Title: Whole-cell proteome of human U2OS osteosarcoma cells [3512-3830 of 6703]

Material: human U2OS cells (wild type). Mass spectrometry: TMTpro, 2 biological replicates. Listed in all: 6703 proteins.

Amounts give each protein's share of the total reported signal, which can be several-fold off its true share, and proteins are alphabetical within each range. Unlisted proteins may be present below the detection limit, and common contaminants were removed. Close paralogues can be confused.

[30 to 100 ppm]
- ABI1 – Abl interactor 1
- ACBD5 – Acyl-CoA-binding domain-containing protein 5
- ACBD7 – Acyl-CoA-binding domain-containing protein 7
- AK1 – Adenylate kinase isoenzyme 1
- AK6 – Adenylate kinase isoenzyme 6
- AKT1S1 – Proline-rich AKT1 substrate 1
- ANKIB1 – Ankyrin repeat and IBR domain-containing protein 1
- ANKMY2 – Ankyrin repeat and MYND domain-containing protein 2
- APC – Adenomatous polyposis coli protein
- ARFGEF3 – Brefeldin A-inhibited guanine nucleotide-exchange protein 3
- ARFIP1 – Arfaptin-1
- ARGLU1 – Arginine and glutamate-rich protein 1
- ARID4B – AT-rich interactive domain-containing protein 4B
- ARMC1 – Armadillo repeat-containing protein 1
- ARPC5L – Actin-related protein 2/3 complex subunit 5-like protein
- ASCC1 – Activating signal cointegrator 1 complex subunit 1
- ASCC2 – Activating signal cointegrator 1 complex subunit 2
- ASF1A – Histone chaperone ASF1A
- ATE1 – Arginyl-tRNA--protein transferase 1
- ATP2C1 – Calcium-transporting ATPase type 2C member 1
- ATP5ME – ATP synthase F(0) complex subunit e, mitochondrial
- ATP5MF – ATP synthase F(0) complex subunit f, mitochondrial
- ATP5MG – ATP synthase F(0) complex subunit g, mitochondrial
- ATP6AP1 – V-type proton ATPase subunit S1
- ATR – Serine/threonine-protein kinase ATR
- BABAM2 – BRISC and BRCA1-A complex member 2
- BBX – HMG box transcription factor BBX
- BCAT2 – Branched-chain-amino-acid aminotransferase, mitochondrial
- BCKDHB – 2-oxoisovalerate dehydrogenase subunit beta, mitochondrial
- BCL10 – B-cell lymphoma/leukemia 10
- BCL2L1 – Bcl-2-like protein 1
- BEND3 – BEN domain-containing protein 3
- BET1 – BET1 homolog
- BOLA2 – BolA-like protein 2
- BRCA1 – Breast cancer type 1 susceptibility protein
- BRD2 – Bromodomain-containing protein 2
- C15orf40 – UPF0235 protein C15orf40
- C17orf75 – Protein Njmu-R1
- C1D – Nuclear nucleic acid-binding protein C1D
- C1GALT1C1 – C1GALT1-specific chaperone 1
- C2orf49 – Ashwin
- C5orf22 – UPF0489 protein C5orf22
- CA2 – Carbonic anhydrase 2
- CACTIN – Splicing factor Cactin
- CAPN5 – Calpain-5
- CASP7 – Caspase-7
- CCN2 – CCN family member 2
- CCNA2 – Cyclin-A2
- CCNT1 – Cyclin-T1
- CD46 – Membrane cofactor protein
- CDC123 – Translation initiation factor eIF2 assembly protein
- CDC20 – Cell division cycle protein 20 homolog
- CDK5RAP1 – Mitochondrial tRNA methylthiotransferase CDK5RAP1
- CDK5RAP2 – CDK5 regulatory subunit-associated protein 2
- CENPN – Centromere protein N
- CHAF1B – Chromatin assembly factor 1 subunit B
- CHD3 – Chromodomain-helicase-DNA-binding protein 3
- CHD8 – Chromodomain-helicase-DNA-binding protein 8
- CHMP1A – Charged multivesicular body protein 1a
- CHP1 – Calcineurin B homologous protein 1
- CLIP2 – CAP-Gly domain-containing linker protein 2
- CLPP – ATP-dependent Clp protease proteolytic subunit, mitochondrial
- CMTM6 – CKLF-like MARVEL transmembrane domain-containing protein 6
- CNNM4 – Metal transporter CNNM4
- CNPY4 – Protein canopy homolog 4
- COG1 – Conserved oligomeric Golgi complex subunit 1
- COL6A3 – Collagen alpha-3(VI) chain
- COPS7A – COP9 signalosome complex subunit 7a
- COQ6 – Ubiquinone biosynthesis monooxygenase COQ6, mitochondrial
- COX6C – Cytochrome c oxidase subunit 6C
- CRTC1 – CREB-regulated transcription coactivator 1
- CSTF2T – Cleavage stimulation factor subunit 2 tau variant
- CTBP1 – C-terminal-binding protein 1
- CTDP1 – RNA polymerase II subunit A C-terminal domain phosphatase
- CWC22 – Pre-mRNA-splicing factor CWC22 homolog
- CXADR – Coxsackievirus and adenovirus receptor
- DCAF11 – DDB1- and CUL4-associated factor 11
- DCAF6 – DDB1- and CUL4-associated factor 6
- DCAF8L2 – DDB1- and CUL4-associated factor 8-like protein 2
- DDX28 – Probable ATP-dependent RNA helicase DDX28
- DDX43 – Probable ATP-dependent RNA helicase DDX43
- DPYSL5 – Dihydropyrimidinase-related protein 5
- DTD1 – D-aminoacyl-tRNA deacylase 1
- DYNLL2 – Dynein light chain 2, cytoplasmic
- ECD – Protein ecdysoneless homolog
- ECI1 – Enoyl-CoA delta isomerase 1, mitochondrial
- EHMT1 – Histone-lysine N-methyltransferase EHMT1
- EIF4ENIF1 – Eukaryotic translation initiation factor 4E transporter
- EMB – Embigin
- EMC3 – ER membrane protein complex subunit 3
- EMC4 – ER membrane protein complex subunit 4
- EMC7 – Endoplasmic reticulum membrane protein complex subunit 7
- EML3 – Echinoderm microtubule-associated protein-like 3
- ENDOD1 – Endonuclease domain-containing 1 protein
- ENOPH1 – Enolase-phosphatase E1
- ENSA – Alpha-endosulfine
- ENSEMBL:ENSBTAP00000007350 – (Bos taurus) similar to Complement C4-A precursor
- EPB41L1 – Band 4.1-like protein 1
- EPB41L5 – Band 4.1-like protein 5
- ERLEC1 – Endoplasmic reticulum lectin 1
- EXOSC1 – Exosome complex component CSL4
- EXOSC6 – Exosome complex component MTR3
- FADS1 – Acyl-CoA (8-3)-desaturase
- FASTKD1 – FAST kinase domain-containing protein 1, mitochondrial
- FBXO11 – F-box only protein 11
- FCHO2 – F-BAR domain only protein 2
- FHL3 – Four and a half LIM domains protein 3
- FLAD1 – FAD synthase
- FN3KRP – Ketosamine-3-kinase
- GABARAPL2 – Gamma-aminobutyric acid receptor-associated protein-like 2
- GALNS – N-acetylgalactosamine-6-sulfatase
- GATB – Glutamyl-tRNA(Gln) amidotransferase subunit B, mitochondrial
- GATD1 – Glutamine amidotransferase-like class 1 domain-containing protein 1
- GDAP2 – Ganglioside-induced differentiation-associated protein 2
- GET4 – Golgi to ER traffic protein 4 homolog
- GFPT2 – Glutamine--fructose-6-phosphate aminotransferase [isomerizing] 2
- GGCX – Vitamin K-dependent gamma-carboxylase
- GGH – Gamma-glutamyl hydrolase
- GGPS1 – Geranylgeranyl pyrophosphate synthase
- GID8 – Glucose-induced degradation protein 8 homolog
- GOLGA7 – Golgin subfamily A member 7
- GPAT4 – Glycerol-3-phosphate acyltransferase 4
- GPATCH4 – G patch domain-containing protein 4
- GPR107 – Protein GPR107
- GTF2H1 – General transcription factor IIH subunit 1
- GTF3C2 – General transcription factor 3C polypeptide 2
- GTPBP1 – GTP-binding protein 1
- H6PD – GDH/6PGL endoplasmic bifunctional protein
- HMGN4 – High mobility group nucleosome-binding domain-containing protein 4
- IFIT5 – Interferon-induced protein with tetratricopeptide repeats 5
- IFT56 – Intraflagellar transport protein 56
- INTS2 – Integrator complex subunit 2
- INTS7 – Integrator complex subunit 7
- IRF2BP2 – Interferon regulatory factor 2-binding protein 2
- JMJD1C – Probable JmjC domain-containing histone demethylation protein 2C
- KDM5A – Lysine-specific demethylase 5A
- KIF13B – Kinesin-like protein KIF13B
- KIF1B – Kinesin-like protein KIF1B
- LCLAT1 – Lysocardiolipin acyltransferase 1
- LGALS3 – Galectin-3
- LIMCH1 – LIM and calponin homology domains-containing protein 1
- LRRC4B – Leucine-rich repeat-containing protein 4B
- LTV1 – Protein LTV1 homolog
- MAN1A2 – Mannosyl-oligosaccharide 1,2-alpha-mannosidase IB
- MAOB – Amine oxidase [flavin-containing] B
- MAPRE2 – Microtubule-associated protein RP/EB family member 2
- MARK2 – Serine/threonine-protein kinase MARK2
- MBOAT7 – Membrane-bound acylglycerophosphatidylinositol O-acyltransferase MBOAT7
- MCTS1 – Malignant T-cell-amplified sequence 1
- MCTS2 – Malignant T-cell-amplified sequence 2
- MED1 – Mediator of RNA polymerase II transcription subunit 1
- MED10 – Mediator of RNA polymerase II transcription subunit 10
- MISP – Mitotic interactor and substrate of PLK1
- MKLN1 – Muskelin
- MOCS3 – Adenylyltransferase and sulfurtransferase MOCS3
- MORF4L1 – Mortality factor 4-like protein 1
- MRPL53 – Large ribosomal subunit protein mL53
- MRPL9 – Large ribosomal subunit protein bL9m
- MRPS16 – Small ribosomal subunit protein bS16m
- MSI2 – RNA-binding protein Musashi homolog 2
- MTA3 – Metastasis-associated protein MTA3
- MTCH2 – Mitochondrial carrier homolog 2
- MTG1 – Mitochondrial ribosome-associated GTPase 1
- MTX1 – Metaxin-1
- MYO19 – Unconventional myosin-XIX
- NAA40 – N-alpha-acetyltransferase 40
- NANP – N-acylneuraminate-9-phosphatase
- NBEAL2 – Neurobeachin-like protein 2
- NCAPD3 – Condensin-2 complex subunit D3
- NCAPG2 – Condensin-2 complex subunit G2
- NDOR1 – NADPH-dependent diflavin oxidoreductase 1
- NFAT5 – Nuclear factor of activated T-cells 5
- NHSL3 – NHS-like protein 3
- NIF3L1 – NIF3-like protein 1
- NR2C2 – Nuclear receptor subfamily 2 group C member 2
- NRBP2 – Nuclear receptor-binding protein 2
- NSD3 – Histone-lysine N-methyltransferase NSD3
- NSUN4 – 5-cytosine rRNA methyltransferase NSUN4
- OARD1 – ADP-ribose glycohydrolase OARD1
- OCLN – Occludin
- ODF2 – Outer dense fiber protein 2
- OSBPL2 – Oxysterol-binding protein-related protein 2
- P2RX4 – P2X purinoceptor 4
- PAPOLG – Poly(A) polymerase gamma
- PCYOX1L – Prenylcysteine oxidase 1-like
- PDCD10 – Programmed cell death protein 10
- PDCD6 – Programmed cell death protein 6
- PDLIM1 – PDZ and LIM domain protein 1
- PDPK1 – 3-phosphoinositide-dependent protein kinase 1
- PEAK1 – Inactive tyrosine-protein kinase PEAK1
- PHC2 – Polyhomeotic-like protein 2
- PIGS – GPI-anchor transamidase component PIGS
- PIK3R2 – Phosphatidylinositol 3-kinase regulatory subunit beta
- PIN1 – Peptidyl-prolyl cis-trans isomerase NIMA-interacting 1
- PKMYT1 – Membrane-associated tyrosine- and threonine-specific cdc2-inhibitory kinase
- PLCG2 – 1-phosphatidylinositol 4,5-bisphosphate phosphodiesterase gamma-2
- PLPBP – Pyridoxal phosphate homeostasis protein
- PLXNA1 – Plexin-A1
- POGLUT2 – Protein O-glucosyltransferase 2
- POLDIP2 – Polymerase delta-interacting protein 2
- POLR2L – DNA-directed RNA polymerases I, II, and III subunit RPABC5
- POLR3D – DNA-directed RNA polymerase III subunit RPC4
- POLRMT – DNA-directed RNA polymerase, mitochondrial
- PPIL3 – Peptidyl-prolyl cis-trans isomerase-like 3
- PPP1R37 – Protein phosphatase 1 regulatory subunit 37
- PPP1R8 – Nuclear inhibitor of protein phosphatase 1
- PRKAB1 – 5'-AMP-activated protein kinase subunit beta-1
- PRKCE – Protein kinase C epsilon type
- PRKD1 – Serine/threonine-protein kinase D1
- PRTFDC1 – Phosphoribosyltransferase domain-containing protein 1
- PRUNE1 – Exopolyphosphatase PRUNE1
- PSMB1 – Proteasome subunit beta type-1
- PSMD9 – 26S proteasome non-ATPase regulatory subunit 9
- PSMG2 – Proteasome assembly chaperone 2
- PTER – N-acetyltaurine hydrolase
- PTGR2 – Prostaglandin reductase 2
- PWP1 – Periodic tryptophan protein 1 homolog
- RAB22A – Ras-related protein Rab-22A
- RAB5A – Ras-related protein Rab-5A
- RAB6A – Ras-related protein Rab-6A
- RABGAP1L – Rab GTPase-activating protein 1-like
- RABGEF1 – Rab5 GDP/GTP exchange factor
- RALA – Ras-related protein Ral-A
- RANBP9 – Ran-binding protein 9
- RASAL2 – Ras GTPase-activating protein nGAP
- RAVER1 – Ribonucleoprotein PTB-binding 1
- RDH14 – Retinol dehydrogenase 14
- REEP5 – Receptor expression-enhancing protein 5
- REL – Proto-oncogene c-Rel
- REST – RE1-silencing transcription factor
- RFK – Riboflavin kinase
- RMDN2 – Regulator of microtubule dynamics protein 2
- RMND5A – E3 ubiquitin-protein transferase RMND5A
- RNF123 – E3 ubiquitin-protein ligase RNF123
- RNF2 – E3 ubiquitin-protein ligase RING2
- RNF216 – E3 ubiquitin-protein ligase RNF216
- RNGTT – mRNA-capping enzyme
- RPRD1A – Regulation of nuclear pre-mRNA domain-containing protein 1A
- RPS28 – Small ribosomal subunit protein eS28
- RTN4IP1 – NAD(P)H oxidoreductase RTN4IP1, mitochondrial
- SCARB1 – Scavenger receptor class B member 1
- SEPTIN8 – Septin-8
- SFXN2 – Sideroflexin-2
- SH3GLB2 – Endophilin-B2
- SHC1 – SHC-transforming protein 1
- SLC12A9 – Solute carrier family 12 member 9
- SLC25A19 – Mitochondrial thiamine pyrophosphate carrier
- SLC25A4 – ADP/ATP translocase 1
- SLC33A1 – Acetyl-coenzyme A transporter 1
- SLC4A7 – Sodium bicarbonate cotransporter 3
- SLU7 – Pre-mRNA-splicing factor SLU7
- SMG7 – Nonsense-mediated mRNA decay factor SMG7
- SMTN – Smoothelin
- SNIP1 – Smad nuclear-interacting protein 1
- SNRPC – U1 small nuclear ribonucleoprotein C
- SNRPD1 – Small nuclear ribonucleoprotein Sm D1
- SNU13 – NHP2-like protein 1
- SPDL1 – Protein Spindly
- SPTLC2 – Serine palmitoyltransferase 2
- SQSTM1 – Sequestosome-1
- SRBD1 – S1 RNA-binding domain-containing protein 1
- SRC – Proto-oncogene tyrosine-protein kinase Src
- SRCAP – Helicase SRCAP
- SREK1 – Splicing regulatory glutamine/lysine-rich protein 1
- STK10 – Serine/threonine-protein kinase 10
- SUGP1 – SURP and G-patch domain-containing protein 1
- SYNRG – Synergin gamma
- TACC1 – Transforming acidic coiled-coil-containing protein 1
- TAF6 – Transcription initiation factor TFIID subunit 6
- TAOK3 – Serine/threonine-protein kinase TAO3
- TBC1D2 – TBC1 domain family member 2A
- TBP – TATA-box-binding protein
- TCF20 – Transcription factor 20
- TCIRG1 – V-type proton ATPase 116 kDa subunit a 3
- TDP2 – Tyrosyl-DNA phosphodiesterase 2
- TENM2 – Teneurin-2
- TEX2 – Testis-expressed protein 2
- TFB2M – Dimethyladenosine transferase 2, mitochondrial
- TGOLN2 – Trans-Golgi network integral membrane protein 2
- THY1 – Thy-1 membrane glycoprotein
- TIMELESS – Protein timeless homolog
- TIMM21 – Mitochondrial import inner membrane translocase subunit Tim21
- TIMM9 – Mitochondrial import inner membrane translocase subunit Tim9
- TLK2 – Serine/threonine-protein kinase tousled-like 2
- TM9SF2 – Transmembrane 9 superfamily member 2
- TMA16 – Translation machinery-associated protein 16
- TMA7 – Translation machinery-associated protein 7
- TMEM167A – Protein kish-A
- TMLHE – Trimethyllysine dioxygenase, mitochondrial
- TONSL – Tonsoku-like protein
- TP53I11 – Tumor protein p53-inducible protein 11
- TPM2 – Tropomyosin beta chain
- TRAPPC12 – Trafficking protein particle complex subunit 12
- TRIM37 – E3 ubiquitin-protein ligase TRIM37
- TRMT112 – Multifunctional methyltransferase subunit TRM112-like protein
- TTK – Dual specificity protein kinase TTK
- TUBA1A – Tubulin alpha-1A chain
- TXN2 – Thioredoxin, mitochondrial
- UBE2Z – Ubiquitin-conjugating enzyme E2 Z
- UBP1 – Upstream-binding protein 1
- UBTD2 – Ubiquitin domain-containing protein 2
- UQCC1 – Ubiquinol-cytochrome c reductase complex assembly factor 1
- USP6NL – USP6 N-terminal-like protein
- UTP23 – rRNA-processing protein UTP23 homolog
- VASN – Vasorin
- VIPAS39 – Spermatogenesis-defective protein 39 homolog
- VPS18 – Vacuolar protein sorting-associated protein 18 homolog
- WASF1 – Actin-binding protein WASF1
- WBP2 – WW domain-binding protein 2
- WDR73 – Integrator complex assembly factor WDR73
- WRN – Bifunctional 3'-5' exonuclease/ATP-dependent helicase WRN
- XPNPEP3 – Xaa-Pro aminopeptidase 3
- YIPF4 – Protein YIPF4
- YRDC – Threonylcarbamoyl-AMP synthase
- YTHDF2 – YTH domain-containing family protein 2
- ZC3H4 – Zinc finger CCCH domain-containing protein 4
- ZDHHC5 – Palmitoyltransferase ZDHHC5
- ZFTRAF1 – Zinc finger TRAF-type-containing protein 1
- ZNFX1 – NFX1-type zinc finger-containing protein 1